== VRK1 VRK serine/threonine kinase 1 in Gallus gallus ==

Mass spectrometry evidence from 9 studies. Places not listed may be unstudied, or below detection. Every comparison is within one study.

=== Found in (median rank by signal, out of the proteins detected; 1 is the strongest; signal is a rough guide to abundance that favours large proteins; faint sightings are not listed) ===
  bursa of Fabricius (Gallus gallus with Reticuloendotheliosis virus) — no. 390 of 5600 (1 study)
  DT40 cells — no. 610 of 5100 (2 studies, 540 to 680)
  embryonic fibroblasts — no. 720 of 2300 (1 study)
  midbrain — no. 1800 of 5800 (1 study)
  brain — no. 3300 of 6300 (1 study)
  liver — no. 3100 of 5300 (1 study)

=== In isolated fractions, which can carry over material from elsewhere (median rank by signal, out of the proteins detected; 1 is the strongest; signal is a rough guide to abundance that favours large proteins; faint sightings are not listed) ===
  DT40 cells, chromatin — no. 110 of 4200 (1 study)
  cultured cells, chromosome scaffold — no. 69 of 300 (1 study)

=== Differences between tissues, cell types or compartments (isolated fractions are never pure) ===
  Gallus gallus embryo cells; migrasomes (collagen) vs cell body: 2.1x lower (n=3)
  Gallus gallus embryo cells; migrasomes (trypsin) vs cell body: 2.1x lower (n=2)